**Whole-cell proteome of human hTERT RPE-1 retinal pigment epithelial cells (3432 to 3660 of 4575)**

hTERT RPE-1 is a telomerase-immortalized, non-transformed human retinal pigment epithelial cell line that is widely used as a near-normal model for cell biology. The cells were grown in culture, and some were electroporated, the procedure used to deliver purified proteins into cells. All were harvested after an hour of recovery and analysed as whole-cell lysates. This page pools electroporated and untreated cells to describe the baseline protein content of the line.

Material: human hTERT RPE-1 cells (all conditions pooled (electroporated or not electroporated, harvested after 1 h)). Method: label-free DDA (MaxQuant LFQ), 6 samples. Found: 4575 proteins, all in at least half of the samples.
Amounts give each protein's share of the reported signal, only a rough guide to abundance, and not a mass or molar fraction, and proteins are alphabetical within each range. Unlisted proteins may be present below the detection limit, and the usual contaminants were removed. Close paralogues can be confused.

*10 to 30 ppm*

| gene name | protein |
| --- | --- |
| ABCB7 | Iron-sulfur clusters transporter ABCB7, mitochondrial |
| ABI2 | Abl interactor 2 |
| ACAA2 | 3-ketoacyl-CoA thiolase, mitochondrial |
| ACBD5 | Acyl-CoA-binding domain-containing protein 5 |
| ACBD6 | Acyl-CoA-binding domain-containing protein 6 |
| AGL | Glycogen debranching enzyme |
| AHCTF1 | Protein ELYS |
| AIFM2 | Ferroptosis suppressor protein 1 |
| AK5 | Adenylate kinase isoenzyme 5 |
| ALG8 | Probable dolichyl pyrophosphate Glc1Man9GlcNAc2 alpha-1,3-glucosyltransferase |
| ANAPC5 | Anaphase-promoting complex subunit 5 |
| ANKHD1 | Ankyrin repeat and KH domain-containing protein 1 |
| AP1S2 | AP-1 complex subunit sigma-2 |
| APIP | Methylthioribulose-1-phosphate dehydratase |
| ARAP1 | Arf-GAP with Rho-GAP domain, ANK repeat and PH domain-containing protein 1 |
| ARHGEF10 | Rho guanine nucleotide exchange factor 10 |
| ATAD2 | ATPase family AAA domain-containing protein 2 |
| ATE1 | Arginyl-tRNA--protein transferase 1 |
| ATG4B | Cysteine protease ATG4B |
| ATXN3 | Ataxin-3 |
| BCAT2 | Branched-chain-amino-acid aminotransferase, mitochondrial |
| BIRC6 | Dual E2 ubiquitin-conjugating enzyme/E3 ubiquitin-protein ligase BIRC6 |
| BRD8 | Bromodomain-containing protein 8 |
| C17orf75 | Protein Njmu-R1 |
| C1orf21 | Uncharacterized protein C1orf21 |
| CAPN5 | Calpain-5 |
| CBL | E3 ubiquitin-protein ligase CBL |
| CCNY | Cyclin-Y |
| CDC42EP3 | Cdc42 effector protein 3 |
| CDCA3 | Cell division cycle-associated protein 3 |
| CDCP1 | CUB domain-containing protein 1 |
| CDKN2AIP | CDKN2A-interacting protein |
| CENPB | Major centromere autoantigen B |
| CFAP298 | Cilia- and flagella-associated protein 298 |
| CHAMP1 | Chromosome alignment-maintaining phosphoprotein 1 |
| CHD1 | Chromodomain-helicase-DNA-binding protein 1 |
| CHD1L | Chromodomain-helicase-DNA-binding protein 1-like |
| CHD3 | Chromodomain-helicase-DNA-binding protein 3 |
| CKAP2 | Cytoskeleton-associated protein 2 |
| CLIP2 | CAP-Gly domain-containing linker protein 2 |
| CMSS1 | Protein CMSS1 |
| CNOT9 | CCR4-NOT transcription complex subunit 9 |
| COG1 | Conserved oligomeric Golgi complex subunit 1 |
| COG6 | Conserved oligomeric Golgi complex subunit 6 |
| COG7 | Conserved oligomeric Golgi complex subunit 7 |
| COL12A1 | Collagen alpha-1(XII) chain |
| COMMD6 | COMM domain-containing protein 6 |
| COX7A2L | Cytochrome c oxidase subunit 7A2-like, mitochondrial |
| CPD | Carboxypeptidase D |
| CST3 | Cystatin-C |
| CSTF2T | Cleavage stimulation factor subunit 2 tau variant |
| CTTNBP2NL | CTTNBP2 N-terminal-like protein |
| CWC27 | Spliceosome-associated protein CWC27 homolog |
| CYBC1 | Cytochrome b-245 chaperone 1 |
| CYBRD1 | Plasma membrane ascorbate-dependent reductase CYBRD1 |
| DAPK3 | Death-associated protein kinase 3 |
| DCAF13 | DDB1- and CUL4-associated factor 13 |
| DDX20 | Probable ATP-dependent RNA helicase DDX20 |
| DIDO1 | Death-inducer obliterator 1 |
| DIP2B | Disco-interacting protein 2 homolog B |
| DNAJB4 | DnaJ homolog subfamily B member 4 |
| DNAJC1 | DnaJ homolog subfamily C member 1 |
| DNAJC19 | Mitochondrial import inner membrane translocase subunit TIM14 |
| DPY19L1 | Protein C-mannosyl-transferase DPY19L1 |
| DPYD | Dihydropyrimidine dehydrogenase [NADP(+)] |
| DSP | Desmoplakin |
| EDEM3 | ER degradation-enhancing alpha-mannosidase-like protein 3 |
| EDIL3 | EGF-like repeat and discoidin I-like domain-containing protein 3 |
| ELP2 | Elongator complex protein 2 |
| EPG5 | Ectopic P granules protein 5 homolog |
| ERC1 | ELKS/Rab6-interacting/CAST family member 1 |
| ERCC2 | General transcription and DNA repair factor IIH helicase subunit XPD |
| ERI3 | ERI1 exoribonuclease 3 |
| EXOG | Nuclease EXOG, mitochondrial |
| FAM177A1 | Protein FAM177A1 |
| FAM91A1 | Protein FAM91A1 |
| FBXO22 | F-box only protein 22 |
| FMNL3 | Formin-like protein 3 |
| FNTB | Protein farnesyltransferase subunit beta |
| GABARAPL2 | Gamma-aminobutyric acid receptor-associated protein-like 2 |
| GAK | Cyclin-G-associated kinase |
| GID8 | Glucose-induced degradation protein 8 homolog |
| GINS3 | DNA replication complex GINS protein PSF3 |
| GLIPR1 | Glioma pathogenesis-related protein 1 |
| GNL3L | Guanine nucleotide-binding protein-like 3-like protein |
| GOLM2 | Protein GOLM2 |
| GRIPAP1 | GRIP1-associated protein 1 |
| GTPBP10 | GTP-binding protein 10 |
| HDAC7 | Histone deacetylase 7 |
| HIRIP3 | HIRA-interacting protein 3 |
| HLTF | Helicase-like transcription factor |
| INPP4B | Inositol polyphosphate 4-phosphatase type II |
| INPPL1 | Phosphatidylinositol 3,4,5-trisphosphate 5-phosphatase 2 |
| IRF3 | Interferon regulatory factor 3 |
| ITCH | E3 ubiquitin-protein ligase Itchy homolog |
| IVNS1ABP | Influenza virus NS1A-binding protein |
| IWS1 | Protein IWS1 homolog |
| KCNMA1 | Calcium-activated potassium channel subunit alpha-1 |
| KIF23 | Kinesin-like protein KIF23 |
| KIF3A | Kinesin-like protein KIF3A |
| KLHDC4 | Kelch domain-containing protein 4 |
| LANCL2 | LanC-like protein 2 |
| LARP7 | La-related protein 7 |
| LPXN | Leupaxin |
| LRRC8C | Volume-regulated anion channel subunit LRRC8C |
| LSS | Lanosterol synthase |
| MAD1L1 | Mitotic spindle assembly checkpoint protein MAD1 |
| MAP3K20 | Mitogen-activated protein kinase kinase kinase 20 |
| MBD1 | Methyl-CpG-binding domain protein 1 |
| MED15 | Mediator of RNA polymerase II transcription subunit 15 |
| METTL13 | eEF1A lysine and N-terminal methyltransferase |
| Mgu | Uroporphyrinogen-III synthase |
| MIPEP | Mitochondrial intermediate peptidase |
| MKRN2 | E3 ubiquitin-protein ligase makorin-2 |
| MMAB | Corrinoid adenosyltransferase MMAB |
| MPDZ | Multiple PDZ domain protein |
| MPHOSPH6 | M-phase phosphoprotein 6 |
| MRPL22 | Large ribosomal subunit protein uL22m |
| MRPL23 | Large ribosomal subunit protein uL23m |
| MRPS24 | Small ribosomal subunit protein uS3m |
| MSTO1 | Protein misato homolog 1 |
| MTA1 | Metastasis-associated protein MTA1 |
| MYL6B | Myosin light chain 6B |
| NAA25 | N-alpha-acetyltransferase 25, NatB auxiliary subunit |
| NAA35 | N-alpha-acetyltransferase 35, NatC auxiliary subunit |
| NAGLU | Alpha-N-acetylglucosaminidase |
| NDUFAF3 | NADH dehydrogenase [ubiquinone] 1 alpha subcomplex assembly factor 3 |
| NDUFB8 | NADH dehydrogenase [ubiquinone] 1 beta subcomplex subunit 8, mitochondrial |
| NFKB1 | Nuclear factor NF-kappa-B p105 subunit |
| NFYB | Nuclear transcription factor Y subunit beta |
| NIT1 | Deaminated glutathione amidase |
| NOP16 | Nucleolar protein 16 |
| NRBF2 | Nuclear receptor-binding factor 2 |
| NT5C3A | Cytosolic 5'-nucleotidase 3A |
| NTPCR | Cancer-related nucleoside-triphosphatase |
| OARD1 | ADP-ribose glycohydrolase OARD1 |
| OCRL | Inositol polyphosphate 5-phosphatase OCRL |
| OGFOD1 | Prolyl 3-hydroxylase OGFOD1 |
| ORMDL1/ORMDL2 | ORM1-like protein 1 |
| PALS2 | Protein PALS2 |
| PDHX | Pyruvate dehydrogenase protein X component, mitochondrial |
| PHC2 | Polyhomeotic-like protein 2 |
| PHLDA1 | Pleckstrin homology-like domain family A member 1 |
| PHLDA2 | Pleckstrin homology-like domain family A member 2 |
| PI4KA | Phosphatidylinositol 4-kinase alpha |
| PIGT | GPI-anchor transamidase component PIGT |
| PIH1D1 | PIH1 domain-containing protein 1 |
| PIK3C2A | Phosphatidylinositol 4-phosphate 3-kinase C2 domain-containing subunit alpha |
| PIR | Pirin |
| PLEKHA5 | Pleckstrin homology domain-containing family A member 5 |
| PNKP | Bifunctional polynucleotide phosphatase/kinase |
| POGLUT1 | Protein O-glucosyltransferase 1 |
| POM121C | Nuclear envelope pore membrane protein POM 121C |
| PPIP5K2 | Inositol hexakisphosphate and diphosphoinositol-pentakisphosphate kinase 2 |
| PPM1B | Protein phosphatase 1B |
| PQBP1 | Polyglutamine-binding protein 1 |
| PRCC | Proline-rich protein PRCC |
| PUS7 | Pseudouridylate synthase 7 homolog |
| RABIF | Guanine nucleotide exchange factor MSS4 |
| RABL3 | Rab-like protein 3 |
| RABL6 | Rab-like protein 6 |
| RACGAP1 | Rac GTPase-activating protein 1 |
| RBP1 | Retinol-binding protein 1 |
| RBPJ | Recombining binding protein suppressor of hairless |
| RDH14 | Retinol dehydrogenase 14 |
| RIOX1 | Ribosomal oxygenase 1 |
| RIOX2 | Ribosomal oxygenase 2 |
| RNF113A | E3 ubiquitin-protein ligase RNF113A |
| ROCK1 | Rho-associated protein kinase 1 |
| RPRD2 | Regulation of nuclear pre-mRNA domain-containing protein 2 |
| RRAGC/RRAGD | Ras-related GTP-binding protein C |
| RSF1 | Remodeling and spacing factor 1 |
| RYBP | RING1 and YY1-binding protein |
| SCAMP2 | Secretory carrier-associated membrane protein 2 |
| SCAMP4 | Secretory carrier-associated membrane protein 4 |
| SCFD2 | Sec1 family domain-containing protein 2 |
| SCRN2 | Secernin-2 |
| SDAD1 | Protein SDA1 homolog |
| SELENOO | Protein adenylyltransferase SelO, mitochondrial |
| SETD1A | Histone-lysine N-methyltransferase SETD1A |
| SHTN1 | Shootin-1 |
| SIN3A | Paired amphipathic helix protein Sin3a |
| SKA1 | SKA complex subunit 1 |
| SLAIN2 | SLAIN motif-containing protein 2 |
| SLC16A7 | Monocarboxylate transporter 2 |
| SLC27A4 | Long-chain fatty acid transport protein 4 |
| SLC30A7 | Zinc transporter 7 |
| SMAD4 | Mothers against decapentaplegic homolog 4 |
| SMARCD1 | SWI/SNF-related matrix-associated actin-dependent regulator of chromatin subfamily D member 1 |
| SNF8 | Vacuolar-sorting protein SNF8 |
| SNX18 | Sorting nexin-18 |
| SNX4 | Sorting nexin-4 |
| SREK1 | Splicing regulatory glutamine/lysine-rich protein 1 |
| SSU72 | RNA polymerase II subunit A C-terminal domain phosphatase SSU72 |
| STAU2 | Double-stranded RNA-binding protein Staufen homolog 2 |
| STX10 | Syntaxin-10 |
| TACC2 | Transforming acidic coiled-coil-containing protein 2 |
| TBC1D13 | TBC1 domain family member 13 |
| TBCC | Tubulin-specific chaperone C |
| TBK1 | Serine/threonine-protein kinase TBK1 |
| TERF2IP | Telomeric repeat-binding factor 2-interacting protein 1 |
| TFCP2 | Alpha-globin transcription factor CP2 |
| THG1L | Probable tRNA(His) guanylyltransferase |
| THOC1 | THO complex subunit 1 |
| TNS1 | Tensin-1 |
| TOR1B | Torsin-1B |
| TRAPPC4 | Trafficking protein particle complex subunit 4 |
| TRAPPC6B | Trafficking protein particle complex subunit 6B |
| TRMT1L | tRNA (guanine(27)-N(2))-dimethyltransferase |
| TRNT1 | CCA tRNA nucleotidyltransferase 1, mitochondrial |
| TXNL4A | Thioredoxin-like protein 4A |
| UBE2J1 | Ubiquitin-conjugating enzyme E2 J1 |
| UBL4A | Ubiquitin-like protein 4A |
| UGGT2 | UDP-glucose:glycoprotein glucosyltransferase 2 |
| UHRF2 | E3 ubiquitin-protein ligase UHRF2 |
| UQCC1 | Ubiquinol-cytochrome c reductase complex assembly factor 1 |
| URI1 | Unconventional prefoldin RPB5 interactor 1 |
| VPS18 | Vacuolar protein sorting-associated protein 18 homolog |
| VPS26B | Vacuolar protein sorting-associated protein 26B |
| VPS39 | Vam6/Vps39-like protein |
| WFS1 | Wolframin |
| WLS | Protein wntless homolog |
| YIF1A | Protein YIF1A |
| ZC3H11A | Zinc finger CCCH domain-containing protein 11A |
| ZFAND1 | AN1-type zinc finger protein 1 |
| ZFAND6 | AN1-type zinc finger protein 6 |
| ZMIZ1/ZMIZ2 | Zinc finger MIZ domain-containing protein 1 |
| ZNF598 | E3 ubiquitin-protein ligase ZNF598 |
| ZNFX1 | NFX1-type zinc finger-containing protein 1 |